== Proteome of Plasmodium falciparum day-3 gametocytes in human red blood cells [1-291 of 4663] ==

Early gametocytes were sampled on day 3 of development inside cultured human red blood cells. Gametocytes are the sexual stage that transmits malaria to mosquitoes. The parasite line is built to make gametocytes in large numbers when induced, so cultures are enriched for sexual stages.

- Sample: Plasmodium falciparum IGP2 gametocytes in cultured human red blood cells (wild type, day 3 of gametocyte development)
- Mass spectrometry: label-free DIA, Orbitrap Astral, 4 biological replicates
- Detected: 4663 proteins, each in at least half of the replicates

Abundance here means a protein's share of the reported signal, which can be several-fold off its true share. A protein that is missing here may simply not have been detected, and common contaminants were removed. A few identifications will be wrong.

rank	gene	accession	description	abundance (%)
1	PF3D7_1105000	Q8IIV2	Histone H4	1.3
2	Pfs16	Q6ZMA7	Parasitophorous vacuole membrane protein S16	0.98
3	PF3D7_0320900	O97320	Histone H2A	0.82
4	PF3D7_1105100	Q8IIV1	Histone H2B	0.8
5	PF3D7_0831700	K7NTP5	Heat shock 70 kDa protein	0.8
6	PF3D7_0610400	C6KSV0	Histone H3	0.69
7	PF3D7_0917900	Q8I2X4	Endoplasmic reticulum chaperone BIP	0.64
8	AQP	Q8II36	Aquaglyceroporin	0.61
9	PF3D7_0925900	Q8I2Q0	Parasitophorous vacuolar protein 5, putative	0.61
10	PF3D7_1357000	Q8I0P6	Elongation factor 1-alpha	0.61
11	PF3D7_0714000	Q8IBV7	Histone H2B	0.6
12	PF3D7_1352500	Q8IDH5	Thioredoxin-related protein, putative	0.52
13	PF3D7_0423700	Q8IFM9	Early transcribed membrane protein 4	0.51
14	PF3D7_1471100	Q8IKC8	Exported protein 2	0.51
15	PF3D7_1033200	Q8IJ76	Early transcribed membrane protein 10.2	0.5
16	PF3D7_1477700	Q8IK58	Plasmodium RESA N-terminal domain-containing protein	0.46
17	PF45/48	Q8I6T1	Gametocyte surface protein P45/48	0.46
18	PF3D7_0818900	Q8IB24	Heat shock 70 kDa protein	0.45
19	ALBA3	Q8IJX8	Endonuclease ALBA3	0.43
20	PF3D7_0827900	C0H4Y6	Protein disulfide-isomerase	0.43
21	PF3D7_1038000.2	A0A143ZXE4	Antigen UB05	0.42
22	PF3D7_1456800	Q8IKR1	H(+)-exporting diphosphatase	0.38
23	PF3D7_0424600	Q8IFM0	Plasmodium RESA N-terminal domain-containing protein	0.37
24	PF3D7_1473700	Q8IKA0	Nucleoporin NUP116/NSP116, putative	0.37
25	PF3D7_1222300	Q8I0V4	Endoplasmin, putative	0.36
26	14-3-3I	C0H4V6	14-3-3 protein I	0.36
27	PF3D7_0617900	C6KT19	Histone H3	0.35
28	PF3D7_0422400	Q8IFP2	40S ribosomal protein S19	0.35
29	PF3D7_1024800	Q8IJF6	Exported protein 3	0.32
30	PF3D7_1421200	Q8ILN8	40S ribosomal protein S25	0.31
31	PF3D7_0702400	Q8IC43	Small exported membrane protein 1	0.31
32	PF3D7_0422000	C0H4B9	Steroid dehydrogenase, putative	0.31
33	ALBA1	Q8IAX8	DNA/RNA-binding protein ALBA1	0.31
34	PF3D7_1477300	Q8IK62	Uncharacterized protein	0.3
35	GAP50	Q8I2X3	Glideosome-associated protein 50	0.29
36	PF3D7_1016900	Q8IJM9	Early transcribed membrane protein 10.3	0.29
37	HT1	Q7KWJ5	Hexose transporter 1	0.29
38	PF3D7_0708400	Q8IC05	Heat shock protein 90	0.28
39	PF3D7_1037300	Q8IJ34	ADP/ATP translocase	0.28
40	PF3D7_1457000	Q8IKQ9	Signal peptide peptidase	0.28
41	PF3D7_1121600	Q8IIF0	Exported protein 1	0.28
42	PF3D7_1126200	Q8IIA2	40S ribosomal protein S18, putative	0.28
43	PF3D7_0517000	Q8I3T8	60S ribosomal protein L12, putative	0.27
44	PF3D7_1224300	Q8I5H4	Polyadenylate-binding protein	0.26
45	PF3D7_0520000	Q8I3R0	40S ribosomal protein S9, putative	0.26
46	PF3D7_1365900	Q8ID50	Ubiquitin-60S ribosomal protein L40	0.26
47	P113	Q8ILP3	Surface protein P113	0.25
48	PF3D7_1117700	Q7KQK6	GTP-binding nuclear protein	0.25
49	ALBA4	A0A5K1K8Y8	DNA/RNA-binding protein ALBA4	0.25
50	PF3D7_1462800	Q8IKK7	Glyceraldehyde-3-phosphate dehydrogenase	0.24
51	PF3D7_1460700	Q8IKM5	60S ribosomal protein L27	0.24
52	PF3D7_0422300	Q8IFP3	Tubulin alpha chain	0.24
53	PF3D7_0618300	C6KT23	60S ribosomal protein L27a, putative	0.24
54	PF3D7_0215000	O96230	Acyl-CoA synthetase	0.24
55	CK1	Q8IHZ9	Casein kinase I	0.24
56	PF3D7_0316800	O77395	40S ribosomal protein S15A, putative	0.24
57	PF3D7_1431100	Q8ILF4	PhIL1 interacting protein PIP2	0.24
58	PF3D7_1465900	Q8IKH8	40S ribosomal protein S3	0.23
59	PF3D7_1134000	Q8II24	Heat shock protein 70	0.23
60	PF3D7_1105800	Q8IIU5	Uncharacterized protein	0.23
61	PF3D7_0516200	A0A5K1K925	40S ribosomal protein S11	0.23
62	PF3D7_1302100	Q8IEU2	Gamete antigen 27/25	0.23
63	PF10_0084	Q7KQL5	Tubulin beta chain	0.23
64	PF3D7_1309100	Q8IEM3	60S ribosomal protein L24, putative	0.23
65	PF3D7_0415900	C0H4A6	Ribosomal protein L15	0.22
66	RPS2	Q8IJD4	Small ribosomal subunit protein uS2	0.22
67	PF3D7_0507100	Q8I431	Large ribosomal subunit protein uL4	0.22
68	PF3D7_0202000	Q9TY99	Knob-associated histidine-rich protein	0.22
69	PF3D7_0407800	Q9U0K8	Protein CINCH	0.22
70	PF3D7_1105400	Q8IIU8	40S ribosomal protein S4	0.22
71	PMIV	Q8IM16	Plasmepsin IV	0.22
72	PF3D7_1302800	Q8IET7	40S ribosomal protein S7	0.22
73	PF3D7_1129000	Q8II73	Spermidine synthase	0.22
74	PF3D7_1104400	Q8IIV8	Thioredoxin-like mero protein	0.22
75	PF3D7_1346100	Q8IDN6	Protein transport protein SEC61 subunit alpha	0.21
76	PF3D7_0317600	O77381	40S ribosomal protein S11, putative	0.21
77	PF3D7_0500800	Q8I492	Mature parasite-infected erythrocyte surface antigen	0.21
78	PF3D7_0903200	C0H516	Ras-related protein RAB7	0.21
79	PF3D7_1323100	Q8IE85	60S ribosomal protein L6, putative	0.21
80	PF3D7_0619400	C6KT34	Cell division cycle protein 48 homologue, putative	0.21
81	PF3D7_0813300	C0H4U4	Nucleoplasmin-like domain-containing protein	0.21
82	PF3D7_1006800	Q8IJX3	Single-strand telomeric DNA-binding protein GBP2, putative	0.21
83	PF3D7_1447000	Q8IL02	Small ribosomal subunit protein uS5	0.2
84	PF3D7_1441200	Q8IL58	60S ribosomal protein L1, putative	0.2
85	PF3D7_1445900	Q8IL13	RNA helicase	0.2
86	PF3D7_0912400	Q8I328	Alkaline phosphatase, putative	0.2
87	PF3D7_0919000	Q8I2W3	Nucleosome assembly protein	0.2
88	PF3D7_1341200	Q8IDS6	60S ribosomal protein L18a	0.2
89	PF3D7_0923900	Q8I2R8	Polyadenylate-binding protein 2, putative	0.2
90	PF3D7_1227100	Q8I5E7	RNA helicase	0.19
91	PF3D7_1351400	Q8IDI5	Large ribosomal subunit protein uL22	0.19
92	PF3D7_1430800	Q8ILF6	PhIL1 interacting protein PIP3	0.19
93	PF3D7_1130200	Q8II61	60S acidic ribosomal protein P0	0.19
94	PF3D7_1358800	Q8IDB0	40S ribosomal protein S15	0.19
95	PF3D7_1142500	Q8IHU0	60S ribosomal protein L28	0.19
96	OAT	Q6LFH8	Ornithine aminotransferase	0.19
97	PF3D7_1342000	Q8IDR9	40S ribosomal protein S6	0.19
98	PF3D7_0517300	Q8I3T5	Serine/arginine-rich splicing factor 1	0.19
99	PF3D7_1004000	Q8IJZ7	60S ribosomal protein L13, putative	0.19
100	ERC	Q8IIR7	Endoplasmic reticulum-resident calcium binding protein	0.18
101	PF3D7_1434800	Q8ILB6	Mitochondrial acidic protein MAM33, putative	0.18
102	PF3D7_0810600	Q8IAU1	RNA helicase	0.18
103	PF3D7_0813900	Q8IAX5	40S ribosomal protein S16, putative	0.18
104	PF3D7_0919100	Q8I2W2	DnaJ protein, putative	0.18
105	PF3D7_1232100	Q8I0V3	60 kDa chaperonin	0.18
106	PF3D7_1327300	A0A5K1K8E0	Uncharacterized protein	0.18
107	PF3D7_0307200	O97250	60S ribosomal protein L7, putative	0.18
108	PF3D7_1424400	Q8ILL2	60S ribosomal protein L7a	0.18
109	PF3D7_0217800	O96258	40S ribosomal protein S26	0.17
110	PF3D7_1338200	A0A5K1K8V8	60S ribosomal protein L6, putative	0.17
111	PF3D7_0814000	Q8IAX6	60S ribosomal protein L13	0.17
112	PF3D7_1325100	Q8IE67	ribose-phosphate diphosphokinase	0.17
113	PF3D7_1431700	Q8ILE8	60S ribosomal protein L14, putative	0.17
114	PF3D7_0516900	Q8I3T9	60S ribosomal protein L2	0.17
115	PF3D7_0501200	Q8I488	Parasite-infected erythrocyte surface protein	0.17
116	PF3D7_1129900	Q8II64	Major facilitator superfamily-related transporter, putative	0.17
117	PF3D7_1129100	Q8II72	Parasitophorous vacuolar protein 1	0.16
118	PMIII	Q8IM15	Plasmepsin III	0.16
119	ACT1	Q8I4X0	Actin-1	0.16
120	PF3D7_1459400	Q8IKN7	Uncharacterized protein	0.16
121	PF3D7_0523000	Q7K6A5	Multidrug resistance protein 1	0.16
122	PF3D7_1468700	Q8IKF0	RNA helicase	0.16
123	PF3D7_0817900	Q8IB14	High mobility group protein B2	0.16
124	PMI	Q7KQM4	Plasmepsin I	0.16
125	PF3D7_1144900	Q8IHR8	Ras-related protein Rab-6	0.16
126	PF3D7_1011800	Q8IJS7	PRE-binding protein	0.16
127	AK1	Q8IJV6	Adenylate kinase 1	0.16
128	PF3D7_1323400	Q8IE82	60S ribosomal protein L23	0.16
129	PF3D7_1408600	Q8IM10	40S ribosomal protein S8	0.16
130	PF3D7_0300900	O97329	Stevor-like	0.16
131	PF3D7_1103100	Q8IIX0	60S acidic ribosomal protein P1, putative	0.16
132	MSP1	Q8I0U8	Merozoite surface protein 1	0.16
133	PF3D7_0719600	Q8IBQ6	60S ribosomal protein L11a, putative	0.15
134	PF3D7_1410400	Q8ILZ1	Rhoptry-associated protein 1	0.15
135	PF3D7_1015600	Q8IJN9	Heat shock protein 60	0.15
136	PF3D7_0209800	Q9TY94	RNA helicase	0.15
137	PF3D7_0929200	C0H570	RNA-binding protein, putative	0.15
138	PF3D7_0719700	Q8IBQ5	40S ribosomal protein S10, putative	0.15
139	PF3D7_0821700	Q8IB51	Large ribosomal subunit protein eL22	0.15
140	PF3D7_1370300	C0H5L9	Membrane associated histidine-rich protein 1	0.15
141	PF3D7_0416800	Q8I1S0	Small GTP-binding protein sar1	0.15
142	PF3D7_1211400	Q7KQK3	Heat shock protein DNAJ homologue Pfj4	0.15
143	PF3D7_1102500	Q8IIX5	Plasmodium RESA N-terminal domain-containing protein	0.15
144	PF3D7_1203700	Q8I608	Nucleosome assembly protein	0.15
145	GAP45	Q8I5I8	Glideosome-associated protein 45	0.14
146	PF3D7_0513600	Q8I0W8	Deoxyribodipyrimidine photo-lyase	0.14
147	PF3D7_1439800	Q8IL71	Vesicle-associated membrane protein, putative	0.14
148	PF3D7_1027300	Q8IJD0	Peroxiredoxin	0.14
149	PF3D7_0306900	O97248	40S ribosomal protein S23, putative	0.14
150	PF3D7_1461800	A0A144A533	Uncharacterized protein	0.14
151	PF3D7_0502400	Q8I476	Merozoite surface protein 8	0.14
152	PF3D7_0519400	Q8I3R6	40S ribosomal protein S24	0.14
153	PF3D7_1215300	Q8I5Q3	10 kDa chaperonin	0.14
154	PF3D7_1117300	Q8IIJ4	Uncharacterized protein	0.14
155	PF3D7_0316600	O77389	Formate-nitrite transporter	0.14
156	PF3D7_0512600	A0A5K1K8H7	Ras-related protein Rab-1B	0.14
157	PF3D7_0826700	Q8IBA0	Receptor for activated c kinase	0.14
158	PF3D7_1407100	Q8IM23	rRNA 2'-O-methyltransferase fibrillarin	0.14
159	PF3D7_0914700	Q8I305	Major facilitator superfamily-related transporter, putative	0.13
160	PF3D7_0935900	Q8I2G1	Ring-exported protein 1	0.13
161	PF3D7_0829200	Q8IBC3	Prohibitin	0.13
162	RhopH2	C0H571	High molecular weight rhoptry protein 2	0.13
163	PF3D7_0629200	C6KTC7	DnaJ protein, putative	0.13
164	PF3D7_1465600	Q8IKI1	Plasmepsin 8	0.13
165	PF3D7_1424100	Q8ILL3	60S ribosomal protein L5, putative	0.13
166	PF3D7_1027800	Q8IJC6	60S ribosomal protein L3	0.13
167	RPS3A	O97313	Small ribosomal subunit protein eS1	0.13
168	PF3D7_0806800	Q8IAQ8	V-type proton ATPase subunit a, putative	0.13
169	PF3D7_1031000	Q7KQL2	Ookinete surface protein P25	0.13
170	PF3D7_1358700	Q8IDB8	YOP1-like protein, putative	0.13
171	PF3D7_0503300	Q8I468	Serine/arginine-rich splicing factor 12	0.13
172	PF3D7_0721600	Q8IBN5	40S ribosomal protein S5, putative	0.13
173	PF3D7_1432100	Q8ILE3	Voltage-dependent anion-selective channel protein, putative	0.13
174	PF3D7_1002900	Q8IK07	Uncharacterized protein	0.13
175	PF3D7_0801400	A0A5K1K9E5	Uncharacterized protein	0.12
176	PF3D7_1014700	Q8IJP8	Prohibitin	0.12
177	PF3D7_1235700	Q8I0V2	ATP synthase subunit beta	0.12
178	PF3D7_1239200	Q8I531	AP2 domain transcription factor, putative	0.12
179	PF3D7_0114000	B9ZSJ2	Exported protein family 1	0.12
180	RhopH3	Q8I395	High molecular weight rhoptry protein 3	0.12
181	PF3D7_0819600	Q8IB31	Ubiquitin-like domain-containing protein	0.12
182	PF3D7_1237700	Q8I546	TMEM205-like domain-containing protein	0.12
183	PF3D7_0818400	C0H4V7	rRNA-processing protein FCF1, putative	0.12
184	PF3D7_1003500	Q8IK02	Small ribosomal subunit protein uS10	0.12
185	PF3D7_1116800	Q8IIJ8	Heat shock protein 101	0.12
186	PF3D7_0713700	C0H4M7	Transmembrane protein	0.12
187	PF3D7_1437900	Q8IL88	HSP40, subfamily A	0.12
188	PF3D7_0605100	C6KSP9	RNA-binding protein, putative	0.12
189	PF3D7_1123900	Q8IIC4	H/ACA ribonucleoprotein complex subunit 2	0.12
190	PF3D7_1473200	Q8IKA6	DnaJ protein, putative	0.12
191	PF3D7_1328300	Q8IE43	Uncharacterized protein	0.12
192	PF3D7_1011000	Q8IJT5	Inner membrane complex sub-compartment protein 1	0.12
193	PF3D7_1360900.1	C0H5J5	RNA-binding protein, putative	0.11
194	PF3D7_0920000	C0H545	Elongation of fatty acids protein	0.11
195	NT1	Q8IDM6	Nucleoside transporter 1	0.11
196	PMT	Q8IDQ9	Phosphoethanolamine N-methyltransferase	0.11
197	PF3D7_0710600	Q8IBY4	60S ribosomal protein L34	0.11
198	PF3D7_0936800	Q8I2F2	Plasmodium RESA N-terminal domain-containing protein	0.11
199	PF3D7_1130100	Q8II62	60S ribosomal protein L38	0.11
200	PF3D7_1362700	C0H5K2	Uncharacterized protein	0.11
201	RPS12	O97249	Small ribosomal subunit protein eS12	0.11
202	PF3D7_1467600	A0A144A2Q6	Uncharacterized protein	0.11
203	PF3D7_0823200	Q8IB66	RNA-binding protein, putative	0.11
204	PF3D7_0106300	Q76NN8	P-type Ca(2+) transporter	0.11
205	PF3D7_0423500	Q8IFN1	Glideosome associated protein with multiple membrane spans 2	0.11
206	PF3D7_1325400	Q8IE65	Malaria antigen	0.11
207	PF3D7_1242700	Q8I502	40S ribosomal protein S17, putative	0.11
208	PF3D7_0517400	Q8I3T4	FACT complex subunit	0.11
209	PF3D7_1414300	Q8ILV2	60S ribosomal protein L10, putative	0.11
210	PF3D7_0210500	O96187	Uncharacterized protein	0.11
211	PF3D7_1462300	Q8IKL1	GTP-binding protein, putative	0.11
212	PF3D7_1012900	Q8IJR6	Autophagy-related protein 18	0.11
213	PF3D7_1403700	Q8IM57	Translocation associated membrane protein, putative	0.1
214	PF3D7_1126900	Q8II94	Sm protein F	0.1
215	PF3D7_1341300	C0H5G3	60S ribosomal protein L18-2, putative	0.1
216	VIT	Q8I5I0	Vacuolar iron transporter	0.1
217	PF3D7_1464700	Q8IKJ0	V-type proton ATPase subunit	0.1
218	PF3D7_0903700	Q6ZLZ9	Tubulin alpha chain	0.1
219	PF3D7_0217100	O96252	ATP synthase subunit alpha	0.1
220	PF3D7_1134100	Q8II23	protein disulfide-isomerase	0.1
221	PF3D7_0505800	Q8I444	Small ubiquitin-related modifier	0.099
222	PF3D7_0903900	Q8I3B0	60S ribosomal protein L32	0.099
223	PF3D7_1202900	Q8I616	High mobility group protein B1	0.099
224	PF3D7_0933600	Q8I2I2	Mitochondrial-processing peptidase subunit beta, putative	0.098
225	PF3D7_1417500	Q8ILS0	H/ACA ribonucleoprotein complex subunit 4, putative	0.098
226	PF3D7_0628300.1	C6KTB9	Choline/ethanolaminephosphotransferase, putative	0.097
227	PF3D7_1218500	Q8I5M3	Dynamin-like protein, putative	0.097
228	PF3D7_0831300	C0H4Z6	Plasmodium RESA N-terminal domain-containing protein	0.097
229	PF3D7_0823800	Q8IB72	DnaJ protein, putative	0.097
230	PF3D7_0532100	A0A5K1K7X4	Early transcribed membrane protein 5	0.096
231	PMII	Q8I6V3	Plasmepsin II	0.096
232	PF3D7_1472900	Q8IKA9	Dihydroorotase, putative	0.096
233	PF3D7_1145400	Q8IHR4	Dynamin-like protein	0.096
234	PF3D7_1109900	Q8I713	60S ribosomal protein L36	0.096
235	PF3D7_1423700	Q8ILL5	NTF2 domain-containing protein	0.095
236	PF3D7_1010700	Q8IJT8	Dolichyl-phosphate-mannose--protein mannosyltransferase, putative	0.095
237	PF3D7_0315100	O97266	Eukaryotic translation initiation factor 4E	0.095
238	PF3D7_0210900	O96191	Uncharacterized protein	0.095
239	PF3D7_1436300	Q8ILA1	Translocon component PTEX150	0.094
240	PF3D7_1108400	Q8IIR9	non-specific serine/threonine protein kinase	0.094
241	ATP4	A0A143ZZK9	P-type sodium-transporting ATPase4	0.094
242	PF3D7_1472200	A0A144A4T0	histone deacetylase	0.093
243	PF3D7_0821800	C0H4W6	Protein transport protein Sec61 subunit beta	0.093
244	PF3D7_1466800	Q8IKG9	Uncharacterized protein	0.091
245	PF3D7_1450500	Q8IKX1	Uncharacterized protein	0.091
246	PF3D7_0505700	Q8I445	Uncharacterized protein	0.09
247	PF3D7_1212000	Q8I5T2	Glutathione peroxidase	0.09
248	PF3D7_0519700	C0H4F1	FoP domain-containing protein, putative	0.09
249	PF3D7_1441400	Q8IL56	FACT complex subunit SSRP1	0.09
250	PF3D7_0617200	C6KT13	Nuclear segregation protein	0.089
251	PF3D7_1451100	Q8IKW5	Elongation factor 2	0.089
252	PF3D7_1409800	Q8ILZ7	CUGBP Elav-like family member 2, putative	0.089
253	PF3D7_1004400	Q8IJZ3	RNA-binding protein, putative	0.088
254	PIMMS43	C6KT40	Ookinete surface protein PIMMS43	0.088
255	PF3D7_1429600	Q8ILG8	Endoplasmic reticulum transmembrane protein	0.088
256	PF3D7_1219100	Q8I5L6	Clathrin heavy chain	0.088
257	PF3D7_0807300	Q7K6B0	Ras-related protein Rab-18	0.087
258	PF3D7_0405600	Q8I1X3	TMEM33 domain-containing protein, putative	0.087
259	PGK	P27362	Phosphoglycerate kinase	0.086
260	PF3D7_0711500	C0H4M6	Regulator of chromosome condensation, putative	0.086
261	PF3D7_1439400	Q8IL75	Cytochrome b-c1 complex subunit Rieske, putative	0.086
262	PF3D7_0528200	Q8I3I5	Eukaryotic translation initiation factor 3 subunit E	0.085
263	PF3D7_1136300	Q8II01	Tudor staphylococcal nuclease	0.084
264	PF3D7_0823900	Q8IB73	Dicarboxylate/tricarboxylate carrier	0.084
265	PF3D7_1125100	Q8IIB2	ATP synthase F0 subunit b-like protein, putative	0.084
266	PF3D7_1413900	Q8ILV6	DnaJ protein, putative	0.083
267	PF3D7_1137300	Q8IHZ2	CLPTM1 domain-containing protein, putative	0.083
268	PF3D7_1118500	Q8III3	Nucleolar protein 56	0.083
269	PF3D7_0811200	Q8IAU7	ER membrane protein complex subunit 1	0.083
270	PF3D7_1438100	Q8IL86	Translocation protein SEC62	0.082
271	PF3D7_1108700	Q8IIR6	DnaJ homolog subfamily C member 16	0.082
272	PF3D7_1124900	Q8IIB4	60S ribosomal protein L35, putative	0.081
273	PF3D7_1252100	Q8I4R5	Rhoptry neck protein 3	0.081
274	PF3D7_1438900	Q8IL80		0.081
275	PF3D7_1318800	Q8IEC8	Translocation protein SEC63, putative	0.081
276	PF3D7_1445700	Q8IL16	Uncharacterized protein	0.081
277	PF3D7_1404900	Q8IM45	Uncharacterized protein	0.081
278	PF3D7_0316700	O77388	Protein YOP1, putative	0.08
279	PF3D7_0201900	O96124	Erythrocyte membrane protein 3	0.079
280	PF3D7_1118200	Q8III6	Heat shock protein 90, putative	0.079
281	PF3D7_1344200	C0H5H0	Endoplasmic reticulum chaperone GRP170	0.079
282	PF3D7_0617000	C6KT11	Mitochondrial import receptor subunit TOM40, putative	0.079
283	ALBA2	Q8IDN4	DNA/RNA-binding protein ALBA2	0.079
284	PF3D7_1206200	Q8I5Y3	Eukaryotic translation initiation factor 3 subunit C	0.079
285	PF3D7_1333300	Q8IDZ5	Transmembrane emp24 domain-containing protein, putative	0.079
286	PF3D7_1444300	Q8IL28	1-acyl-sn-glycerol-3-phosphate acyltransferase, putative	0.079
287	PF3D7_1331800	Q8IE09	60S ribosomal protein L23, putative	0.078
288	PF3D7_0109000	Q8I253	Photosensitized INA-labeled protein PHIL1	0.078
289	PF3D7_0800100	Q8IAK1	Erythrocyte membrane protein 1, PfEMP1	0.078
290	PF3D7_0517700	Q8I3T1	Eukaryotic translation initiation factor 3 subunit B	0.078
291	PF3D7_0916700	Q8I2Y5	RNA-binding protein musashi, putative	0.078

Histones, chaperones and translation factors rank high, as expected for a growing cell. Alongside them are gametocyte markers such as the early marker Pfs16 and the surface protein P45/48, early transcribed membrane proteins and exported proteins that remodel the host red cell.